# Ixodes ricinus Putative 40s ribosomal protein s3 (A0A0K8RGF8)

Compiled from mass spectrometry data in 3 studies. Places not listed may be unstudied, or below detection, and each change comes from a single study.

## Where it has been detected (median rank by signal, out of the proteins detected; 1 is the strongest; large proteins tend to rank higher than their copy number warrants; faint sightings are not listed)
* midgut: no. 370 of 820 (3 studies, 220 to 460)

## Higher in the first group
* fully fed vs unfed — midgut of Ixodes ricinus nymphs — 2.1-fold (n=3)
* 5 days of feeding vs unfed — midgut of adult female Ixodes ricinus ticks — 1.8-fold (n=3)
* 4 days after detachment vs unfed — midgut of adult female Ixodes ricinus ticks — 1.6-fold (n=3)
* 11 days after detachment vs unfed — midgut of adult female Ixodes ricinus ticks — 2.8-fold (n=3)